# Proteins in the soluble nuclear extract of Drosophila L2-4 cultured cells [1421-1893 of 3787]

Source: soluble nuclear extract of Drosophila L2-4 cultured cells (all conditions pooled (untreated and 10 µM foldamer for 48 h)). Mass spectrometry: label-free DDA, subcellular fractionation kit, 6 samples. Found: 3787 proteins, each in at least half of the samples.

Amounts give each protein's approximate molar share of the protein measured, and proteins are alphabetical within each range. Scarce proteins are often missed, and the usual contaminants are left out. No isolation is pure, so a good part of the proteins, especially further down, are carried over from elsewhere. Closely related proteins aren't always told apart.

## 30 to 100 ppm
- Abi (Abelson interacting protein, isoform C)
- Abl (Tyrosine-protein kinase Abl)
- Acbp1 (Acyl-CoA binding protein 1, isoform A)
- Ack (Activated Cdc42 kinase Ack)
- Acn (Acinus, isoform A)
- Acox1 (Acyl-coenzyme A oxidase 1)
- Ak3 (GTP:AMP phosphotransferase, mitochondrial)
- Akt (RAC serine/threonine-protein kinase)
- alpha-Man-Ia (Mannosyl-oligosaccharide alpha-1,2-mannosidase IA)
- Ankrd49 (Ankyrin repeat domain-containing protein 49)
- anon-87Ab (LD21727p)
- anon-WO0118547.268 (LD19311p)
- anon-WO0172774.24 (UBX domain-containing protein 4)
- AnxB11 (Annexin B11)
- AP-1gamma (AP-1 complex subunit gamma)
- Aprt (Adenine phosphoribosyltransferase)
- Aralar (Electrogenic aspartate/glutamate antiporter Aralar, mitochondrial)
- ArfGAP1 (ADP-ribosylation factor GTPase activating protein 1, isoform B)
- Arp10 (Actin-related protein 10, isoform A)
- Art8 (Arginine methyltransferase 8)
- Arts (Artemis, isoform A)
- aru (Arouser, isoform C)
- Atg16 (Autophagy-related 16, isoform C)
- Atg5 (Autophagy protein 5)
- ATPsynG (ATP synthase subunit)
- aurB (Aurora kinase B)
- Bap60 (Brahma-associated protein of 60 kDa)
- barc (Barricade, isoform A)
- BcDNA.LD23634 (BcDNA.LD23634)
- BcDNA:LD24586 (Ribosome biogenesis regulatory protein)
- BcDNA:RE12890 (RE12890p)
- Bet5 (Trafficking protein particle complex subunit)
- BicD (Protein bicaudal D)
- Bin1 (Histone deacetylase complex subunit SAP18)
- blp (Mitochondrial import inner membrane translocase subunit Tim16)
- CalpA (Calpain-A)
- Cbp20 (Nuclear cap-binding protein subunit 2)
- Cbp80 (Nuclear cap-binding protein subunit 1)
- Ccs (Superoxide dismutase)
- Cdc5 (Cell division cycle 5, isoform A)
- Cdk12 (Cyclin-dependent kinase 12)
- Cdk5 (Cyclin-dependent kinase 5 homolog)
- CG11007 (Thioredoxin-related transmembrane protein 2 homolog)
- CG11337-RD (Polyribonucleotide nucleotidyltransferase)
- CG11414-RA (RING-type E3 ubiquitin transferase)
- CG11837 (Probable dimethyladenosine transferase)
- cg12129 (LD21545p)
- CG14286 (UPF0488 protein CG14286)
- CG1513-RA (Oxysterol-binding protein)
- CG15684 (Oxysterol-binding protein)
- CG17014 (LD01461p)
- CG17327-RA (Aminoacyl-tRNA hydrolase)
- Cg17746 (protein-serine/threonine phosphatase)
- CG18238 (GH28815p)
- CG30291 (CDK5RAP3 protein homolog)
- CG31879 (LD45607p)
- CG3224 (Zinc finger protein 593 homolog)
- CG32486 (Zinc finger TRAF-type-containing protein 1 homolog)
- CG4829-RA (Uncharacterized protein, isoform D)
- CG4968 (Ubiquitin thioesterase otubain-like)
- CG5382 (Zinc finger protein-like 1 homolog)
- CG5532 (Transmembrane protein 14 homolog)
- CG6153 (PITH domain-containing protein CG6153)
- CG6316 (LD47413p)
- CG6479-RB (Uncharacterized protein, isoform C)
- CG6712 (Probable ribosome production factor 1)
- CG7137 (Ribosomal RNA-processing protein 8)
- CG9231 (UPF0389 protein CG9231)
- CG9853 (Golgi to ER traffic protein 4 homolog)
- CHIP (RING-type E3 ubiquitin transferase)
- Chro (Chromator, isoform A)
- Ciz1 (Ciz1 zinc finger protein, isoform A)
- Cka (Connector of kinase to AP-1, isoform G)
- CkIalpha (Casein kinase I isoform alpha)
- Cks30A (Cyclin-dependent kinases regulatory subunit)
- clone (Titin)
- Cmtr1 (Cap-specific mRNA (nucleoside-2'-O-)-methyltransferase 1)
- Coq3 (Ubiquinone biosynthesis O-methyltransferase, mitochondrial)
- CRIF (39S ribosomal protein L59, mitochondrial)
- Crk (Adapter molecule Crk)
- Csl4 (Csl4)
- CSN1b (COP9 signalosome complex subunit 1b)
- CstF-64 (Cleavage stimulation factor 64 kD subunit)
- CtsB1 (Cathepsin B1, isoform A)
- CtsF (Cathepsin F)
- Cul1 (Cullin homolog 1)
- Cul2 (Cullin 2, isoform A)
- CYC4 (RING-type E3 ubiquitin transferase)
- Cyfip (Cytoplasmic FMR1-interacting protein)
- Cyp12d1-d/Cyp12d1-p (Probable cytochrome P450 12d1 distal, mitochondrial)
- Cyp6d4 (Probable cytochrome P450 6d4)
- cyri (GH09096p)
- D2hgdh (D-2-hydroxyglutarate dehydrogenase, mitochondrial)
- dalao (Brahma associated protein 111kD)
- dbe (KRR1 small subunit processome component homolog)
- Dbp73D (Probable ATP-dependent RNA helicase Dbp73D)
- dco (Discs overgrown protein kinase)
- Dcr-2 (Endoribonuclease Dcr-2)
- dgt6 (Augmin complex subunit dgt6)
- Dhap-at (Dihydroxyacetone phosphate acyltransferase, isoform A)
- dHYPK (GEO07882p1)
- Dip-C (Dipeptidase C, isoform A)
- Dmel\CG10098 (LD30995p)
- Dmel\CG10139 (GH05836p)
- Dmel\CG10343 (GM16226p)
- Dmel\CG10375 (LD07883p)
- Dmel\CG10376 (SD03870p)
- Dmel\CG11151 (GEO07753p1)
- Dmel\CG11164 (Ribonuclease H2 subunit B)
- Dmel\CG11309 (GH24315p)
- Dmel\CG11961 (FXNA-like protease)
- Dmel\CG12134 (WD repeat-containing protein 89)
- Dmel\CG12279 (Sulfurtransferase)
- Dmel\CG12301 (LD31322p)
- Dmel\CG1236 (Glyoxylate reductase/hydroxypyruvate reductase)
- Dmel\CG12567 (LD01937p)
- Dmel\CG12608 (LD30439p)
- Dmel\CG13893 (RE68566p)
- Dmel\CG14480 (AT07420p)
- Dmel\CG1486 (Pyridoxal-dependent decarboxylase domain-containing protein 1)
- Dmel\CG15211 (RE01453p)
- Dmel\CG15784 (IP13321p)
- Dmel\CG15877 (IP09724p)
- Dmel\CG1635 (LD44914p)
- Dmel\CG1703 (ATP-binding cassette sub-family F member 1)
- Dmel\CG17271 (Uncharacterized protein, isoform A)
- Dmel\CG18789 (C3H1-type domain-containing protein)
- Dmel\CG2065 (NADP-retinol dehydrogenase)
- Dmel\CG2794 (PfkB domain-containing protein)
- Dmel\CG2915 (Zinc carboxypeptidase A 1)
- Dmel\CG2924 (LD28546p)
- Dmel\CG3040 (GM01152p)
- Dmel\CG32638 (FI19011p1)
- Dmel\CG32708 (Activator of basal transcription 1)
- Dmel\CG3436 (U5 small nuclear ribonucleoprotein 40 kDa protein)
- Dmel\CG3511 (peptidylprolyl isomerase)
- Dmel\CG3702 (LP05054p)
- Dmel\CG3808 (RRM domain-containing protein)
- Dmel\CG4612 (LD36772p)
- Dmel\CG46459 (Mitochondrial nucleoid factor 1)
- Dmel\CG4849 (116 kDa U5 small nuclear ribonucleoprotein component)
- Dmel\CG5112 (LD38433p)
- Dmel\CG5377 (FI07666p)
- Dmel\CG5776 (LD25466p)
- Dmel\CG5913 (Protein FAM98B)
- Dmel\CG6230 (FI03653p)
- Dmel\CG7739 (RE36966p)
- Dmel\CG7789 (3'(2'),5'-bisphosphate nucleotidase 1)
- Dmel\CG8578 (LD07988p)
- Dmel\CG8839 (LD05247p)
- Dmel\CG8963 (Poly(A) binding protein interacting protein 1, isoform E)
- Dmel\CG9257 (Malectin domain-containing protein)
- dMEMO (Protein MEMO1)
- DmRH5 (RNA helicase)
- dnk (Deoxynucleoside kinase)
- Dpit47 (DNA polymerase interacting tetratricopeptide repeat-containing, protein of 47 kDa)
- Drp1 (Dynamin-1-like protein)
- Dsor1 (Dual specificity mitogen-activated protein kinase kinase dSOR1)
- dSpb1 (Putative rRNA methyltransferase)
- dup (Double parked, isoform A)
- dyn-p25 (Dynactin 5, p25 subunit)
- ebi (F-box-like/WD repeat-containing protein ebi)
- EG:132E8.3 (EG:132E8.3 protein)
- EG:63B12.11 (GEO02601p1)
- eIF2B-beta (EG:100G10.3 protein)
- eIF2B-delta (Eukaryotic translation initiation factor 2B subunit delta, isoform B)
- eIF2B-epsilon (eIF-2B GDP-GTP exchange factor subunit epsilon)
- eIF2D (Eukaryotic translation initiation factor 2D)
- eIF5B (Eukaryotic translation initiation factor 5B)
- Elp5 (Elongator complex protein 5)
- Enoph (Enolase-phosphatase E1)
- Ent2 (Equilibrative nucleoside transporter 2, isoform A)
- FBgn (CG6094 protein)
- fbl (Fumble, isoform B)
- FCHo2 (Uncharacterized protein, isoform A)
- Fgop2 (FGFR1 oncogene partner 2 homolog)
- Fis1 (Mitochondrial fission 1 protein)
- Fit1 (Unc-112-related protein)
- fl(2)d (Pre-mRNA-splicing regulator female-lethal(2)D)
- flfl (Serine/threonine-protein phosphatase 4 regulatory subunit 3)
- Flo1 (Flotillin-1)
- Flo2 (Flotillin 2, isoform F)
- Fmo-2 (Flavin-containing monooxygenase)
- Fpps (Farnesyl pyrophosphate synthase)
- fray (Non-specific serine/threonine protein kinase)
- G6pd (Glucose-6-phosphate 1-dehydrogenase)
- Galphai (G protein alpha i subunit)
- Galphaq (G protein alpha q subunit)
- gammaTub23C (Tubulin gamma-1 chain)
- GC1 (Glutamate carrier 1, isoform A)
- GckIII (non-specific serine/threonine protein kinase)
- Gclc (Glutamate--cysteine ligase)
- GCS1 (Glucosidase 1, isoform B)
- Gel (Gelsolin)
- gish (Gilgamesh, isoform C)
- GlcAT-I (Galactosylgalactosylxylosylprotein 3-beta-glucuronosyltransferase I)
- glu (Structural maintenance of chromosomes protein)
- Glycogenin (Glycogenin, isoform B)
- GM130 (Golgi matrix protein 130 kD)
- Gmd (GDP-mannose 4,6 dehydratase)
- Gmppa (Mannose-1-phosphate guanylyltransferase regulatory subunit alpha)
- Gnf1 (Replication factor C subunit 1)
- Gorab (RAB6-interacting golgin)
- Gpdh1 (Glycerol-3-phosphate dehydrogenase [NAD(+)], cytoplasmic)
- Gpo-1 (Glycerol-3-phosphate dehydrogenase)
- grsm (GH27579p)
- Gs1l (Probable pseudouridine-5'-phosphatase)
- Hem (Membrane-associated protein Hem)
- hog (GEO12045p1)
- homer (Homer)
- Hrs (Hepatocyte growth factor-regulated tyrosine kinase substrate)
- Hsp23 (Heat shock protein 23)
- Ibf1 (Insulator binding factor 1, isoform A)
- Idgf6 (Imaginal disk growth factor 6)
- imd (Protein immune deficiency)
- IntS11 (Integrator complex subunit 11)
- iPLA2-VIA (Phospholipase A(2))
- janA (Sex-regulated protein janus-A)
- jar (Myosin heavy chain 95F)
- KdelR (ER lumen protein-retaining receptor)
- koi (Klaroid protein)
- kraken (Probable serine hydrolase)
- ksh (Protein kish)
- Kyat (FI04487p)
- l(1)G0004 (RNA-binding protein pno1)
- l(1)G0020 (RNA cytidine acetyltransferase)
- l(2)k14505 (Lethal (2) k14505, isoform A)
- l(2)tid (DnaJ homolog l(2)tid, mitochondrial)
- l(3)neo7 (U6 snRNA-associated Sm-like protein LSm8)
- lace (serine C-palmitoyltransferase)
- LanA (Laminin subunit alpha)
- Larp4B (La-related protein Larp4B)
- Ldh (L-lactate dehydrogenase)
- lic (Licorne)
- lincRNA.1023 (FI02109p)
- loj (LD30746p)
- lolal (Longitudinals lacking protein-like)
- Lpin (Lipin isoform J)
- LRR (Leucine-rich repeat, isoform C)
- M1BP (LD30467p)
- mab-21 (Protein mab-21)
- mad2 (Mitotic spindle assembly checkpoint protein MAD2A)
- Mat1 (CDK-activating kinase assembly factor MAT1)
- mats (MOB kinase activator-like 1)
- mdy (Aspartyl-tRNA synthetase, mitochondrial, isoform A)
- Mec2 (Mec2)
- mEFTs (Elongation factor Ts, mitochondrial)
- Men-b (Malic enzyme)
- Mettl3 (N(6)-adenosine-methyltransferase MT-A70-like protein)
- Mi-2 (Chromodomain-helicase-DNA-binding protein Mi-2 homolog)
- Mink (LD43724p)
- mip40 (LD06557p)
- Mipp2 (2,3-bisphosphoglycerate 3-phosphatase)
- Mms19 (MMS19 nucleotide excision repair protein)
- mod(mdg4) (Modifier of mdg4)
- Mpv17 (Mitochondrial inner membrane protein Mpv17)
- mre11 (Double-strand break repair protein)
- MRG15 (NuA4 complex subunit EAF3 homolog)
- Mrp4 (Multidrug resistance protein 4)
- mRpL12 (GM03767p)
- mRpL13 (Large ribosomal subunit protein uL13m)
- mRpL15 (39S ribosomal protein L15, mitochondrial)
- mRpL18 (Large ribosomal subunit protein uL18m)
- mRpL24 (Large ribosomal subunit protein uL24m)
- mRpL37 (Large ribosomal subunit protein mL37)
- mRpL38 (Mitochondrial ribosomal protein L38)
- mRpL51 (Large ribosomal subunit protein mL51)
- mRpS10 (Small ribosomal subunit protein uS10m)
- mRpS17 (GEO07594p1)
- mRpS25 (Small ribosomal subunit protein mS25)
- mRpS4 (U3 small nucleolar ribonucleoprotein protein IMP3)
- msd5 (Augmin complex subunit msd5)
- mt:Cyt-b (Cytochrome b)
- Mtap (S-methyl-5'-thioadenosine phosphorylase)
- Mybbp1A (Myb-binding protein 1A)
- Mys45A (Protein SDA1 homolog)
- ND-24 (NADH dehydrogenase (Ubiquinone) 24 kDa subunit, isoform A)
- ND-39 (NADH dehydrogenase (Ubiquinone) 39 kDa subunit, isoform A)
- ND-42 (NADH dehydrogenase [ubiquinone] 1 alpha subcomplex subunit 10, mitochondrial)
- ND-49 (Complex I-49kD)
- ND-ACP (Acyl carrier protein, mitochondrial)
- ND-B14.5B (NADH dehydrogenase [ubiquinone] 1 subunit C2)
- ND-B14.7 (Complex I-B14.7)
- ND-B15 (Complex I-B15)
- NdufAF3 (NADH dehydrogenase [ubiquinone] 1 alpha subcomplex assembly factor 3)
- Nepl3 (LD31822p)
- noi (Splicing factor 3A subunit 3)
- Non1 (Nucleolar GTP-binding protein 1)
- Not1 (Not1, isoform D)
- Npl4 (Nuclear protein localization protein 4 homolog)
- Ns2 (Nucleolar GTP-binding protein 2)
- nst (Phosphoacetylglucosamine mutase)
- Nubpl (Iron-sulfur cluster transfer protein Nubpl)
- Nulp1 (BcDNA.GH11023)
- Nup188 (Nucleoporin Nup188)
- Nup35 (Nucleoporin Nup35)
- Orct (Organic cation transporter protein)
- papi (Tudor and KH domain-containing protein homolog)
- Pbgs (Delta-aminolevulinic acid dehydratase)
- Pex11 (Peroxin 11)
- Pex3 (Peroxisomal assembly protein PEX3)
- Pfdn1 (GEO07746p1)
- Pgi (Glucose-6-phosphate isomerase)
- Pgls (Probable 6-phosphogluconolactonase)
- PhLP2 (Phosducin-like protein 2)
- pins (LD33695p)
- Pmm45A (Phosphoglucomutase 2a)
- PolA1 (DNA polymerase alpha catalytic subunit)
- Polr1D (DNA-directed RNA polymerases I and III subunit RPAC2)
- Polr1E (LD14127p)
- Polr1F (RNA polymerase I subunit F)
- Polr2G (DNA-directed RNA polymerase II subunit RPB7)
- PP2A-B (Serine/threonine protein phosphatase 2A regulatory subunit)
- PP2C (GM14138p)
- ppl (Glycine cleavage system H protein, mitochondrial)
- Ppox (Protoporphyrinogen oxidase)
- PpV (Serine/threonine-protein phosphatase 6 catalytic subunit)
- primo-1 (Low molecular weight phosphotyrosine protein phosphatase 1)
- PRL-1 (PRL-1 phosphatase)
- promL (Prominin-like protein)
- Prp39 (Pre-mRNA-processing factor 39)
- Prp40 (LD24714p)
- Prp6 (PRP6 homolog)
- Prp8 (Pre-mRNA processing factor 8)
- Prpk (Non-specific serine/threonine protein kinase)
- Ptcd3 (Small ribosomal subunit protein mS39)
- PTPMT1 (Phosphatidylglycerophosphatase and protein-tyrosine phosphatase 1)
- Q8MMD3 (Epidermal growth factor receptor pathway substrate clone 15, isoform C)
- QIL1 (MICOS complex subunit MIC13 homolog QIL1)
- qkr58E-1 (GH05812p)
- r (Multifunctional protein r)
- Rab39 (FI07418p)
- Rab4 (Small monomeric GTPase)
- RfC3 (Replication factor C subunit 3)
- Rif1 (Telomere-associated protein RIF1)
- Rip11 (Rab11 interacting protein, isoform D)
- Rme-8 (Receptor mediated endocytosis 8, isoform B)
- rngo (AT13091p)
- Roe1 (GrpE protein homolog, mitochondrial)
- roh (Reduction of Rh1, isoform A)
- row (Relative of woc, isoform C)
- Rrp46 (FI06805p)
- Rs1 (RNA helicase)
- Sac1 (Phosphatidylinositol-3-phosphatase SAC1)
- Saf-B (Scaffold attachment factor B, isoform B)
- sau (Golgi phosphoprotein 3 homolog sauron)
- SdhC (Succinate dehydrogenase cytochrome b560 subunit, mitochondrial)
- Sec63 (RE14391p)
- Secp43 (tRNA selenocysteine 1-associated protein 1)
- Sep15 (CG7484 protein)
- Sf3a1 (Splicing factor 3A subunit 1)
- Sf3b3 (Splicing factor 3B subunit 3)
- Sf3b6 (Splicing factor 3B subunit 6)
- SkpA (GEO01111p1)
- Slh (Protein sly1 homolog)
- SLIRP2 (GEO11133p1)
- Slmap (Sarcolemmal membrane-associated protein)
- SMC3 (Structural maintenance of chromosomes protein)
- Smyd5 (Histone-lysine N-trimethyltransferase SMYD5)
- Snr1 (GH08712p)
- SP2637 (N-terminal amidohydrolase 1, isoform C)
- spag (RNA polymerase II-associated protein 3)
- SPARC (BM-40)
- Spt5 (Transcription elongation factor SPT5)
- spz (Protein spaetzle)
- Srp19 (Signal recognition particle 19 kDa protein)
- Ssu72 (Protein-serine/threonine phosphatase)
- Stat92E (Signal transducer and transcription activator)
- sti (non-specific serine/threonine protein kinase)
- Stt3A (Dolichyl-diphosphooligosaccharide--protein glycotransferase)
- sturkopf (Lipid droplet-associated hydrolase)
- Su(P) (Microsomal prostaglandin E synthase 2)
- Surf4 (Surfeit locus protein 4 homolog)
- Syx5 (Syntaxin-5)
- Tailor (Terminal uridylyltransferase Tailor)
- TBC1D23 (TBC1 domain family member 23)
- Tbc1d8-9 (GH16847p)
- TBCB (Tubulin-folding cofactor B)
- TBPH (TAR DNA-binding protein 43)
- Tim17b (Translocase of the inner mitochondrial membrane 17b, isoform A)
- TM9SF2 (Transmembrane 9 superfamily member)
- TMPK (Thymidylate kinase)
- Tom20 (LD34461p)
- Tpi (Triosephosphate isomerase)
- Trabd (RE12073p)
- Trs31 (Trafficking protein particle complex subunit 5)
- ttm50 (Mitochondrial import inner membrane translocase subunit TIM50-C)
- tzn (Tenzing norgay, isoform B)
- U2af38 (Splicing factor U2af 38 kDa subunit)
- UbcE2H (Ubiquitin-conjugating enzyme E2 H)
- Ublcp1 (Ubiquitin-like domain-containing CTD phosphatase 1)
- Ude (Uracil-DNA degrading factor, isoform B)
- uex (Unextended protein)
- Ufd1 (Ubiquitin fusion degradation protein 1 homolog)
- Upf1 (Regulator of nonsense transcripts 1 homolog)
- UQCR-14 (Cytochrome b-c1 complex subunit 7)
- Usp5 (Ubiquitin carboxyl-terminal hydrolase)
- Usp8 (Ubiquitin carboxyl-terminal hydrolase)
- vib (MIP08680p)
- vls (Protein valois)
- Vps20 (Vacuolar protein sorting 20, isoform A)
- Vps28 (Vacuolar protein sorting-associated protein 28 homolog)
- wmd (Serine-threonine kinase receptor-associated protein)
- wuho (tRNA (guanine-N(7)-)-methyltransferase non-catalytic subunit wuho)
- x16 (Serine/arginine-rich splicing factor x16)
- Zip102B (Zinc/iron regulated transporter-related protein 102B, isoform E)
- Zip99C (Zinc transporter ZIP13 homolog)

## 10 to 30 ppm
- Ank (Ankyrin, isoform B)
- Art4 (Probable histone-arginine methyltransferase CARMER)
- ball (Nucleosomal histone kinase 1)
- bocks (LEM domain-containing protein Bocksbeutel)
- Cbs (Cystathionine beta-synthase)
- CCG31673 (Glyoxylate reductase/hydroxypyruvate reductase)
- CG14230 (Probable RNA-binding protein CG14230)
- CG1704 (Acyl-CoA-binding domain-containing protein 6)
- CG3107 (Presequence protease, mitochondrial)
- CG32473-RB (Aminopeptidase)
- CG33054-RB (ADP-ribose glycohydrolase OARD1)
- CG4564 (Uncharacterized protein, isoform D)
- CG5021 (Uncharacterized Golgi apparatus membrane protein-like protein CG5021)
- CG6073 (Protein HGH1 homolog)
- CG7441-RA (Tryptophanyl-tRNA synthetase)
- CG7741 (CWF19-like protein 1 homolog)
- CG8054 (GH23453p)
- Chrac-14 (DNA polymerase epsilon subunit 3)
- CIAPIN1 (Anamorsin homolog)
- CycA (G2/mitotic-specific cyclin-A)
- Dmel\CG11964 (LD41978p)
- Dmel\CG15717 (CG15717-PA)
- Dmel\CG1847 (HL02936p)
- Dmel\CG2076 (RH72958p)
- Dmel\CG3163 (LD24355p)
- Dmel\CG3420 (RE40412p)
- Dmel\CG4658 (RE10231p)
- Dmel\CG4806 (LD27920p)
- Dmel\CG5068 (Protein phosphatase methylesterase 1)
- Dmel\CG5613 (Mannosyl-glycoprotein endo-beta-N-acetylglucosaminidase)
- Dmel\CG6984 (Enoyl-CoA hydratase domain-containing protein 3, mitochondrial)
- Dmel\CG8173 (RE25723p)
- Dmel\CG9643 (Protein-lysine N-methyltransferase CG9643)
- eas (Ethanolamine kinase)
- GstD5 (Glutathione S-transferase D5)
- Hou (Houki)
- I-2 (Inhibitor-2)
- Incenp (Inner centromere protein, isoform A)
- kay (Transcription factor kayak, isoforms D/sro)
- Kdsr (3-dehydrosphinganine reductase)
- lds (Transcription termination factor 2)
- mRpL20 (Large ribosomal subunit protein bL20m)
- mRpL30 (39S ribosomal protein L30, mitochondrial)
- mRpL44 (Mitochondrial ribosomal protein L44)
- msn (Misshapen, isoform A)
- mst (Protein misato)
- Mtp (Microsomal triacylglycerol transfer protein)
- Mtx2 (LD33138p)
- ND-20 (Probable NADH dehydrogenase [ubiquinone] iron-sulfur protein 7, mitochondrial)
- Osbp (Oxysterol-binding protein)
- Phm (Peptidylglycine alpha-hydroxylating monooxygenase)
- PolD3 (DNA polymerase delta subunit 3)
- Pp4-19C (Serine/threonine-protein phosphatase 4 catalytic subunit)
- Prp3 (Precursor RNA processing 3, isoform A)
- Pus7 (Pseudouridylate synthase 7 homolog)
- rad50 (DNA repair protein RAD50)
- Rnp4F (RNA-binding protein 4F)
- RpS15Ab (Small ribosomal subunit protein uS8B)
- Rrp7 (LD29822p)
- sbr (Nuclear RNA export factor 1)
- Tcs3 (Probable tRNA N6-adenosine threonylcarbamoyltransferase)
- TM9SF3 (Transmembrane 9 superfamily member)
- Trs23 (Trafficking protein particle complex subunit)
- tum (Rac GTPase-activating protein 1)
- UQCR-Q (Complex III subunit 8)
- Vps45 (Vacuolar protein sorting-associated protein 45)